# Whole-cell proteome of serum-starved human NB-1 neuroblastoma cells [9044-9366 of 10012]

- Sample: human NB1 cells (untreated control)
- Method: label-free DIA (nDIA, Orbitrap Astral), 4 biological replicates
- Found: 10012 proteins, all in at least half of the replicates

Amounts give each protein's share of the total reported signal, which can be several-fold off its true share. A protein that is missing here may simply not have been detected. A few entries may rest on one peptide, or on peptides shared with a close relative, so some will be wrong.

rank,gene,share (ppm),found in
9044,ZSCAN2,2.2,4/4
9045,ZDHHC8,2.2,4/4
9046,SERINC3,2.2,4/4
9047,SLC9B2,2.2,4/4
9048,SEZ6,2.2,4/4
9049,ZNF845,2.2,4/4
9050,RIMKLB,2.2,4/4
9051,C15orf39,2.2,4/4
9052,GK5,2.2,4/4
9053,ERG,2.2,4/4
9054,GATA2,2.2,4/4
9055,TMEM117,2.2,4/4
9056,NR1D2,2.2,4/4
9057,CNTN6,2.2,4/4
9058,TMEM184B,2.2,4/4
9059,SNED1,2.2,4/4
9060,LDLRAD3,2.2,4/4
9061,ACVR1B,2.2,4/4
9062,ZBTB39,2.2,4/4
9063,DPH3,2.2,4/4
9064,TMEM108,2.2,4/4
9065,SRRM3,2.2,4/4
9066,TMEM59,2.2,4/4
9067,ALKBH1,2.2,4/4
9068,F8,2.2,4/4
9069,LCORL,2.2,4/4
9070,RCHY1,2.2,4/4
9071,RNF130,2.2,4/4
9072,CCNQ,2.2,4/4
9073,CHST2,2.2,4/4
9074,ZDBF2,2.2,4/4
9075,STOX2,2.2,4/4
9076,DGCR6,2.2,4/4
9077,CBLN1,2.2,4/4
9078,LGR5,2.2,4/4
9079,ZNF711,2.2,4/4
9080,KLHDC8B,2.2,4/4
9081,TEP1,2.2,4/4
9082,HAO2,2.2,4/4
9083,BFAR,2.2,4/4
9084,TEDC2,2.2,4/4
9085,SGCB,2.2,4/4
9086,RFFL,2.2,4/4
9087,GGNBP2,2.1,4/4
9088,B3GALNT1,2.1,4/4
9089,ZNF12,2.1,4/4
9090,CBY1,2.1,4/4
9091,COL4A1,2.1,4/4
9092,UBALD2,2.1,4/4
9093,SCMH1,2.1,4/4
9094,CHRNA9,2.1,4/4
9095,RNF150,2.1,4/4
9096,MB,2.1,4/4
9097,MTMR11,2.1,4/4
9098,DISC1,2.1,4/4
9099,LRRTM2,2.1,4/4
9100,TRMT2B,2.1,4/4
9101,BICC1,2.1,4/4
9102,ZSCAN29,2.1,4/4
9103,KLHDC10,2.1,4/4
9104,TTC12,2.1,4/4
9105,ZNF444,2.1,4/4
9106,POC1B,2.1,4/4
9107,FRS2,2.1,4/4
9108,DYNLT3,2.1,4/4
9109,VCPKMT,2.1,4/4
9110,HCN4,2.1,4/4
9111,TRAIP,2.1,4/4
9112,USP31,2.1,4/4
9113,ZNF692,2.1,4/4
9114,AMER1,2.1,4/4
9115,CABLES2,2.1,4/4
9116,RESF1,2.1,4/4
9117,GRK5,2.1,4/4
9118,PNMA8B,2.1,4/4
9119,TTYH2,2.1,4/4
9120,PPP1R15B,2.1,4/4
9121,TAF1D,2.1,4/4
9122,TFAP2A,2.1,4/4
9123,MTSS1,2.1,4/4
9124,EPHA6,2.1,4/4
9125,ZNF513,2.1,4/4
9126,PCDHGA11,2.1,4/4
9127,ZBTB3,2.1,4/4
9128,KMT5B,2.1,4/4
9129,FEM1A,2.1,4/4
9130,CIB1,2.1,4/4
9131,HOXC13,2.1,4/4
9132,HOXA4,2.1,3/4
9133,STXBP5L,2.1,4/4
9134,SCN2B,2.1,4/4
9135,DLL1,2.1,4/4
9136,CRISPLD1,2.1,4/4
9137,ACACB,2.1,4/4
9138,KCNK9,2,4/4
9139,TBCCD1,2,4/4
9140,GJA3,2,4/4
9141,RAB36,2,4/4
9142,HHIPL2,2,4/4
9143,TMEM18,2,4/4
9144,TROAP,2,4/4
9145,MAPK11,2,4/4
9146,PCDHA4,2,4/4
9147,LRFN5,2,4/4
9148,FAM200B,2,4/4
9149,ITGB3BP,2,4/4
9150,YDJC,2,4/4
9151,ZNF653,2,4/4
9152,MOSPD1,2,4/4
9153,NSG1,2,4/4
9154,CNTN5,2,4/4
9155,ASTN1,2,4/4
9156,GPR137,2,4/4
9157,ZBTB46,2,4/4
9158,ZNF561,2,4/4
9159,KCNH8,2,4/4
9160,TESK1,2,4/4
9161,RTL6,2,4/4
9162,PCDH8,2,4/4
9163,CEP89,2,4/4
9164,COL13A1,2,4/4
9165,CARD8,2,4/4
9166,ZMYM6,2,4/4
9167,RNF138,2,4/4
9168,SCAND1,2,4/4
9169,KRT20,2,2/4
9170,EEIG2,2,4/4
9171,FAM219B,2,4/4
9172,PTPRO,2,4/4
9173,VASH1,2,4/4
9174,KLHDC8A,2,4/4
9175,PTPRU,2,4/4
9176,GLI4,2,4/4
9177,KCNN2,2,4/4
9178,KIAA0232,2,4/4
9179,CEP72,2,4/4
9180,PTPRN,2,4/4
9181,FANCM,2,4/4
9182,CFAP45,2,4/4
9183,ZBTB17,2,4/4
9184,SPPL3,2,4/4
9185,CEP112,2,4/4
9186,SNRPB,2,3/4
9187,TNXB,2,2/4
9188,SLC35A1,1.9,4/4
9189,RDH12,1.9,4/4
9190,ZNF345,1.9,4/4
9191,ADGRB1,1.9,4/4
9192,MFAP3,1.9,4/4
9193,INO80D,1.9,4/4
9194,MRNIP,1.9,4/4
9195,TASP1,1.9,4/4
9196,PNMA6A,1.9,4/4
9197,WDR53,1.9,4/4
9198,NRG1,1.9,4/4
9199,LGR4,1.9,4/4
9200,ADCK2,1.9,4/4
9201,ALPK1,1.9,4/4
9202,EID2,1.9,4/4
9203,CCDC82,1.9,4/4
9204,ZNF639,1.9,4/4
9205,MCPH1,1.9,4/4
9206,SYT14,1.9,4/4
9207,PCDHAC2,1.9,4/4
9208,LRRC75A,1.9,4/4
9209,IRX2,1.9,4/4
9210,PGBD2,1.9,4/4
9211,USP45,1.9,4/4
9212,ZNHIT3,1.9,4/4
9213,RTEL1,1.9,4/4
9214,PPP1R13L,1.9,3/4
9215,GPR158,1.9,4/4
9216,GALNT4,1.9,4/4
9217,CR1,1.9,3/4
9218,NFE2L1,1.9,4/4
9219,CLSTN3,1.9,4/4
9220,ZNF524,1.9,4/4
9221,CYP27C1,1.9,4/4
9222,PSENEN,1.9,4/4
9223,C1orf216,1.9,4/4
9224,SHISA3,1.9,4/4
9225,XKR7,1.9,4/4
9226,METAP1D,1.9,4/4
9227,KMT2E,1.9,4/4
9228,KCNH1,1.9,4/4
9229,ATXN7,1.9,4/4
9230,NPTXR,1.9,4/4
9231,PHLDB3,1.9,4/4
9232,E2F1,1.9,4/4
9233,MAGEH1,1.9,4/4
9234,CEP63,1.9,4/4
9235,TMEM134,1.9,4/4
9236,FADS3,1.9,4/4
9237,KLHL24,1.9,4/4
9238,BMP1,1.9,4/4
9239,GNB5,1.9,4/4
9240,FLRT2,1.9,4/4
9241,NUDT18,1.9,4/4
9242,CGNL1,1.8,4/4
9243,ZNF335,1.8,4/4
9244,THSD7A,1.8,4/4
9245,ZNF691,1.8,4/4
9246,GRIP2,1.8,4/4
9247,ZNF250,1.8,4/4
9248,PRDM4,1.8,3/4
9249,PLEKHJ1,1.8,4/4
9250,ANKRD12,1.8,4/4
9251,PLCXD1,1.8,4/4
9252,CCDC14,1.8,4/4
9253,NOS3,1.8,4/4
9254,NPDC1,1.8,4/4
9255,FAXC,1.8,4/4
9256,CHRM1,1.8,4/4
9257,TNKS2,1.8,3/4
9258,SREBF1,1.8,4/4
9259,HBP1,1.8,4/4
9260,FAT4,1.8,4/4
9261,KRT3,1.8,4/4
9262,CNNM1,1.8,4/4
9263,ZKSCAN3,1.8,4/4
9264,TMEM38A,1.8,4/4
9265,ZNF652,1.8,4/4
9266,ZNF25,1.8,4/4
9267,MYBL1,1.8,4/4
9268,DHH,1.8,4/4
9269,R3HDM4,1.8,4/4
9270,RBAK,1.8,4/4
9271,DNAH10,1.8,3/4
9272,METTL4,1.8,4/4
9273,SERPINF1,1.8,4/4
9274,NIPA2,1.8,4/4
9275,METTL22,1.8,4/4
9276,BACH2,1.8,4/4
9277,MAP3K6,1.8,3/4
9278,BCAN,1.8,4/4
9279,ABHD17C,1.8,4/4
9280,SBK1,1.8,4/4
9281,TIGD7,1.8,4/4
9282,FBXL4,1.8,4/4
9283,RCAN2,1.8,4/4
9284,KICS2,1.8,4/4
9285,BBS5,1.8,4/4
9286,EML6,1.8,4/4
9287,IL10RB,1.8,4/4
9288,ZNF594,1.8,4/4
9289,ZNF263,1.8,4/4
9290,EURL,1.8,4/4
9291,CACNG7,1.8,4/4
9292,RPUSD1,1.8,4/4
9293,CGRRF1,1.8,4/4
9294,GREB1,1.8,4/4
9295,CDCA7,1.8,4/4
9296,LRP2,1.8,4/4
9297,ZFP90,1.7,4/4
9298,LRP12,1.7,4/4
9299,KCNJ8,1.7,4/4
9300,PHF21B,1.7,4/4
9301,SHC3,1.7,4/4
9302,CCNF,1.7,4/4
9303,FAM13A,1.7,4/4
9304,ZSCAN12,1.7,4/4
9305,ETAA1,1.7,4/4
9306,KMT5C,1.7,4/4
9307,SLC8A2,1.7,4/4
9308,CASP9,1.7,4/4
9309,ODC1,1.7,4/4
9310,SENP2,1.7,4/4
9311,INO80B,1.7,4/4
9312,TRAM2,1.7,3/4
9313,RAB37,1.7,4/4
9314,RHOBTB2,1.7,4/4
9315,ZNF566,1.7,4/4
9316,IFT43,1.7,4/4
9317,ZCCHC7,1.7,4/4
9318,TIGD5,1.7,4/4
9319,SNRNP35,1.7,4/4
9320,ZNF184,1.7,4/4
9321,GRIK2,1.7,4/4
9322,CDC42SE2,1.7,4/4
9323,FAM193B,1.7,4/4
9324,ZC3H6,1.7,4/4
9325,NDP,1.7,4/4
9326,FBXO46,1.7,4/4
9327,CACNA1A,1.7,3/4
9328,TLL2,1.7,4/4
9329,CILK1,1.7,4/4
9330,CTXN1,1.7,4/4
9331,MED12L,1.7,4/4
9332,ZDHHC2,1.7,4/4
9333,SPIDR,1.7,4/4
9334,KDM4D,1.7,4/4
9335,CCDC28B,1.7,4/4
9336,CHRNA5,1.7,4/4
9337,HMSD,1.7,4/4
9338,PYURF,1.7,4/4
9339,WNT5A,1.7,4/4
9340,UBE3D,1.7,4/4
9341,SPATA33,1.7,4/4
9342,ZNF829,1.7,4/4
9343,PGBD1,1.7,4/4
9344,CHODL,1.7,4/4
9345,CDKL5,1.7,4/4
9346,ATXN7L3,1.7,4/4
9347,SFR1,1.7,4/4
9348,TNFRSF21,1.7,4/4
9349,USP35,1.6,4/4
9350,FANCC,1.6,4/4
9351,PHTF2,1.6,4/4
9352,ADCYAP1,1.6,4/4
9353,LMO3,1.6,4/4
9354,SRD5A3,1.6,4/4
9355,PCNX1,1.6,4/4
9356,MR1,1.6,4/4
9357,PLPPR3,1.6,4/4
9358,KLHL29,1.6,4/4
9359,ZNF260,1.6,4/4
9360,HSD11B1L,1.6,4/4
9361,IFNAR1,1.6,4/4
9362,PLD6,1.6,4/4
9363,MUTYH,1.6,3/4
9364,ZNF704,1.6,4/4
9365,RELL2,1.6,4/4
9366,ICA1L,1.6,4/4